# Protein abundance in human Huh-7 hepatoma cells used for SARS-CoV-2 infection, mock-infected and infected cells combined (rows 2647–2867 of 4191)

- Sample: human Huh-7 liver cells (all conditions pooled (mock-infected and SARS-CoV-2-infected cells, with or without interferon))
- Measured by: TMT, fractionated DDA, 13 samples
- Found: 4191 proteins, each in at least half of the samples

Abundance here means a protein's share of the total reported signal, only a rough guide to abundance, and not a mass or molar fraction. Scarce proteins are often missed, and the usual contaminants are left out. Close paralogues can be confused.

rank	gene	description	amount (ppm)
2647	CRTAP	Cartilage-associated protein	44
2648	MRPS34	Small ribosomal subunit protein mS34	44
2649	CDC42BPB	Serine/threonine-protein kinase MRCK beta	44
2650	LAMTOR3	Ragulator complex protein LAMTOR3	43
2651	SCAMP2	Secretory carrier-associated membrane protein 2	43
2652	LGALS8	Galectin-8	43
2653	SEH1L	Nucleoporin SEH1	43
2654	FN3K	Fructosamine-3-kinase	43
2655	ATP5F1D	ATP synthase F(1) complex subunit delta, mitochondrial	43
2656	MED30	Mediator of RNA polymerase II transcription subunit 30	43
2657	SNX12	Sorting nexin-12	43
2658	PLPBP	Pyridoxal phosphate homeostasis protein	43
2659	SPTLC1	Serine palmitoyltransferase 1	43
2660	AK6	Adenylate kinase isoenzyme 6	43
2661	GLB1	Beta-galactosidase	43
2662	H2AX	Histone H2AX	43
2663	NFXL1	NF-X1-type zinc finger protein NFXL1	43
2664	YTHDC1	YTH domain-containing protein 1	43
2665	RAB3GAP2	Rab3 GTPase-activating protein non-catalytic subunit	43
2666	NEXN	Nexilin	42
2667	CMSS1	Protein CMSS1	42
2668	NAV2	Neuron navigator 2	42
2669	LRWD1	Leucine-rich repeat and WD repeat-containing protein 1	42
2670	UBA5	Ubiquitin-like modifier-activating enzyme 5	42
2671	LZTFL1	Leucine zipper transcription factor-like protein 1	42
2672	MRPL16	Large ribosomal subunit protein uL16m	42
2673	RBM42	RNA-binding protein 42	42
2674	SDF2	Stromal cell-derived factor 2	42
2675	POLD2	DNA polymerase delta subunit 2	42
2676	MPG	DNA-3-methyladenine glycosylase	42
2677	DDX20	Probable ATP-dependent RNA helicase DDX20	42
2678	TRIR	Telomerase RNA component interacting RNase	42
2679	IRF3	Interferon regulatory factor 3	42
2680	PSME4	Proteasome activator complex subunit 4	42
2681	GATA6	Transcription factor GATA-6	42
2682	RABEP1	Rab GTPase-binding effector protein 1	42
2683	ASS1	Argininosuccinate synthase	42
2684	PRPS2	Ribose-phosphate pyrophosphokinase 2	42
2685	CWF19L1	CWF19-like protein 1	42
2686	HELLS	Lymphoid-specific helicase	42
2687	TIPRL	TIP41-like protein	42
2688	NT5DC1	5'-nucleotidase domain-containing protein 1	41
2689	MTIF2	Translation initiation factor IF-2, mitochondrial	41
2690	PUDP	Pseudouridine-5'-phosphatase	41
2691	MOB1B/MOB1A	MOB kinase activator 1B	41
2692	WDR74	WD repeat-containing protein 74	41
2693	ANKHD1	Ankyrin repeat and KH domain-containing protein 1	41
2694	PRKAA2	5'-AMP-activated protein kinase catalytic subunit alpha-2	41
2695	RBM33	RNA-binding protein 33	41
2696	DNMT3B	DNA (cytosine-5)-methyltransferase 3B	41
2697	CUL2	Cullin-2	41
2698	MCMBP	Mini-chromosome maintenance complex-binding protein	41
2699	SNX4	Sorting nexin-4	41
2700	DNAJB12	DnaJ homolog subfamily B member 12	41
2701	RPP38	Ribonuclease P protein subunit p38	41
2702	LIMCH1	LIM and calponin homology domains-containing protein 1	41
2703	CTTNBP2NL	CTTNBP2 N-terminal-like protein	41
2704	SLC9A1	Sodium/hydrogen exchanger 1	41
2705	ZNF22	Zinc finger protein 22	41
2706	CASP7	Caspase-7	41
2707	DHTKD1	2-oxoadipate dehydrogenase complex component E1	40
2708	NCBP3	Nuclear cap-binding protein subunit 3	40
2709	MRPS6	Small ribosomal subunit protein bS6m	40
2710	IMPA1	Inositol monophosphatase 1	40
2711	TMF1	TATA element modulatory factor	40
2712	REXO4	RNA exonuclease 4	40
2713	NIPSNAP3A	Protein NipSnap homolog 3A	40
2714	POLR1A	DNA-directed RNA polymerase I subunit RPA1	40
2715	LUC7L	Putative RNA-binding protein Luc7-like 1	40
2716	SKA1	SKA complex subunit 1	40
2717	RPE	Ribulose-phosphate 3-epimerase	40
2718	ZNF384	Zinc finger protein 384	40
2719	ALPI/ALPP	Intestinal-type alkaline phosphatase	40
2720	MRPS12	Small ribosomal subunit protein uS12m	40
2721	ANKLE2	Ankyrin repeat and LEM domain-containing protein 2	40
2722	EPB41L5	Band 4.1-like protein 5	40
2723	APPL2	DCC-interacting protein 13-beta	40
2724	TP53BP1	TP53-binding protein 1	39
2725	AAMDC	Mth938 domain-containing protein	39
2726	ATP13A1	Endoplasmic reticulum transmembrane helix translocase	39
2727	RPRD1A	Regulation of nuclear pre-mRNA domain-containing protein 1A	39
2728	MRPS17	Small ribosomal subunit protein uS17m	39
2729	DMAP1	DNA methyltransferase 1-associated protein 1	39
2730	NCEH1	Neutral cholesterol ester hydrolase 1	39
2731	PATL1	Protein PAT1 homolog 1	39
2732	CDCA3	Cell division cycle-associated protein 3	39
2733	AP3S1	AP-3 complex subunit sigma-1	39
2734	GLUL	Glutamine synthetase	39
2735	DCTN6	Dynactin subunit 6	39
2736	ZC3HAV1L	Zinc finger CCCH-type antiviral protein 1-like	39
2737	PDZD11	PDZ domain-containing protein 11	39
2738	GMDS	GDP-mannose 4,6 dehydratase	39
2739	PPP2R5E	Serine/threonine-protein phosphatase 2A 56 kDa regulatory subunit epsilon isoform	39
2740	HSBP1	Heat shock factor-binding protein 1	39
2741	SPAG7	Sperm-associated antigen 7	39
2742	MLF2	Myeloid leukemia factor 2	39
2743	RBBP6	E3 ubiquitin-protein ligase RBBP6	39
2744	COIL	Coilin	39
2745	MTA1	Metastasis-associated protein MTA1	39
2746	NUDCD1	NudC domain-containing protein 1	39
2747	TRA2A	Transformer-2 protein homolog alpha	38
2748	HMGA2	High mobility group protein HMGI-C	38
2749	NOS1AP	Carboxyl-terminal PDZ ligand of neuronal nitric oxide synthase protein	38
2750	GTF2A2	Transcription initiation factor IIA subunit 2	38
2751	MCRIP1	Mapk-regulated corepressor-interacting protein 1	38
2752	PPCS	Phosphopantothenate--cysteine ligase	38
2753	CCDC50	Coiled-coil domain-containing protein 50	38
2754	PARD3	Partitioning defective 3 homolog	38
2755	MRPS14	Small ribosomal subunit protein uS14m	38
2756	HSPA12A	Heat shock 70 kDa protein 12A	38
2757	H2AC21	Histone H2A type 2-B	38
2758	RABL3	Rab-like protein 3	38
2759	TRIM56	E3 ubiquitin-protein ligase TRIM56	38
2760	RABL6	Rab-like protein 6	38
2761	HTRA2	Serine protease HTRA2, mitochondrial	38
2762	ANK1	Ankyrin-1	38
2763	DHX36	ATP-dependent DNA/RNA helicase DHX36	38
2764	RAB9A	Ras-related protein Rab-9A	38
2765	DAP	Death-associated protein 1	38
2766	KIF1C	Kinesin-like protein KIF1C	38
2767	UTP25	U3 small nucleolar RNA-associated protein 25 homolog	38
2768	CCDC97	Coiled-coil domain-containing protein 97	38
2769	OVCA2	Esterase OVCA2	38
2770	KRAS	GTPase KRas	38
2771	USP48	Ubiquitin carboxyl-terminal hydrolase 48	38
2772	CASP6	Caspase-6	38
2773	QSOX2	Sulfhydryl oxidase 2	38
2774	TIMM50	Mitochondrial import inner membrane translocase subunit TIM50	37
2775	FTCD	Formimidoyltransferase-cyclodeaminase	37
2776	CAB39	Calcium-binding protein 39	37
2777	YAF2	YY1-associated factor 2	37
2778	APP	Amyloid-beta precursor protein	37
2779	OGT	UDP-N-acetylglucosamine--peptide N-acetylglucosaminyltransferase 110 kDa subunit	37
2780	ELP1	Elongator complex protein 1	37
2781	KIN	DNA/RNA-binding protein KIN17	37
2782	HSP90AB4P	Putative heat shock protein HSP 90-beta 4	37
2783	PHC2	Polyhomeotic-like protein 2	37
2784	SDCBP	Syntenin-1	37
2785	TATDN1	Deoxyribonuclease TATDN1	37
2786	TRIP11	Thyroid receptor-interacting protein 11	37
2787	ABCD1	ATP-binding cassette sub-family D member 1	37
2788	MMAB	Corrinoid adenosyltransferase MMAB	37
2789	GPX8	Probable glutathione peroxidase 8	37
2790	KPNA1	Importin subunit alpha-5	37
2791	EXOSC1	Exosome complex component CSL4	37
2792	FOXK1	Forkhead box protein K1	37
2793	MRPL30	Large ribosomal subunit protein uL30m	37
2794	EDARADD	Ectodysplasin-A receptor-associated adapter protein	37
2795	TMEM205	Transmembrane protein 205	37
2796	MEMO1	Protein MEMO1	37
2797	UTP3	Something about silencing protein 10	37
2798	UTP11	Probable U3 small nucleolar RNA-associated protein 11	37
2799	SCO2	Protein SCO2 homolog, mitochondrial	37
2800	CGGBP1	CGG triplet repeat-binding protein 1	37
2801	ZBTB10	Zinc finger and BTB domain-containing protein 10	37
2802	GTF3C5	General transcription factor 3C polypeptide 5	36
2803	MCU	Calcium uniporter protein, mitochondrial	36
2804	UTP15	U3 small nucleolar RNA-associated protein 15 homolog	36
2805	GABPA	GA-binding protein alpha chain	36
2806	ZW10	Centromere/kinetochore protein zw10 homolog	36
2807	NELFB	Negative elongation factor B	36
2808	PYROXD1	Pyridine nucleotide-disulfide oxidoreductase domain-containing protein 1	36
2809	CD151	CD151 antigen	36
2810	ISY1	Pre-mRNA-splicing factor ISY1 homolog	36
2811	RAB11FIP1	Rab11 family-interacting protein 1	36
2812	AUP1	Lipid droplet-regulating VLDL assembly factor AUP1	36
2813	PYGL	Glycogen phosphorylase, liver form	36
2814	MTX1	Metaxin-1	36
2815	BLOC1S1	Biogenesis of lysosome-related organelles complex 1 subunit 1	36
2816	ENOPH1	Enolase-phosphatase E1	36
2817	ROMO1	Reactive oxygen species modulator 1	36
2818	PPP6C	Serine/threonine-protein phosphatase 6 catalytic subunit	36
2819	KCMF1	E3 ubiquitin-protein ligase KCMF1	36
2820	COMMD4	COMM domain-containing protein 4	36
2821	ATL3	Atlastin-3	36
2822	KANK1	KN motif and ankyrin repeat domain-containing protein 1	36
2823	HIGD1A/HIGD1C	HIG1 domain family member 1A, mitochondrial	35
2824	PBK	Lymphokine-activated killer T-cell-originated protein kinase	35
2825	TRAF4	TNF receptor-associated factor 4	35
2826	DDX55	ATP-dependent RNA helicase DDX55	35
2827	TRMT1L	tRNA (guanine(27)-N(2))-dimethyltransferase	35
2828	MAN2A1	Alpha-mannosidase 2	35
2829	POLR1G	DNA-directed RNA polymerase I subunit RPA34	35
2830	SH3BGRL	Adapter SH3BGRL	35
2831	CGNL1	Cingulin-like protein 1	35
2832	MAP1A	Microtubule-associated protein 1A	35
2833	CWC22	Pre-mRNA-splicing factor CWC22 homolog	35
2834	ITCH	E3 ubiquitin-protein ligase Itchy homolog	35
2835	IL18	Interleukin-18	35
2836	MAN2B1	Lysosomal alpha-mannosidase	35
2837	MFGE8	Lactadherin	35
2838	ASPSCR1	Tether containing UBX domain for GLUT4	35
2839	PPT2	Lysosomal thioesterase PPT2	35
2840	CDK5RAP3	CDK5 regulatory subunit-associated protein 3	35
2841	TLE1/TLE3/TLE4	Transducin-like enhancer protein 1	35
2842	SORBS3	Vinexin	35
2843	ARHGEF18	Rho guanine nucleotide exchange factor 18	35
2844	BCKDHA	2-oxoisovalerate dehydrogenase subunit alpha, mitochondrial	35
2845	SNX27	Sorting nexin-27	35
2846	UQCR10	Cytochrome b-c1 complex subunit 9	35
2847	TIMM10	Mitochondrial import inner membrane translocase subunit Tim10	35
2848	SSR4	Translocon-associated protein subunit delta	35
2849	UBXN7	UBX domain-containing protein 7	35
2850	GTF3C2	General transcription factor 3C polypeptide 2	35
2851	NAGA	Alpha-N-acetylgalactosaminidase	35
2852	VPS25	Vacuolar protein-sorting-associated protein 25	35
2853	DCPS	m7GpppX diphosphatase	35
2854	MRPS18B	Small ribosomal subunit protein mS40	35
2855	BSDC1	BSD domain-containing protein 1	34
2856	DUSP12	Dual specificity protein phosphatase 12	34
2857	GAA	Lysosomal alpha-glucosidase	34
2858	CPSF1	Cleavage and polyadenylation specificity factor subunit 1	34
2859	NMNAT1	Nicotinamide/nicotinic acid mononucleotide adenylyltransferase 1	34
2860	CYC1	Cytochrome c1, heme protein, mitochondrial	34
2861	FAM83H	Protein FAM83H	34
2862	PDCD6	Programmed cell death protein 6	34
2863	NUP43	Nucleoporin Nup43	34
2864	SEC24A	Protein transport protein Sec24A	34
2865	ARL6IP4	ADP-ribosylation factor-like protein 6-interacting protein 4	34
2866	CTBP2	C-terminal-binding protein 2	34
2867	AASDHPPT	L-aminoadipate-semialdehyde dehydrogenase-phosphopantetheinyl transferase	34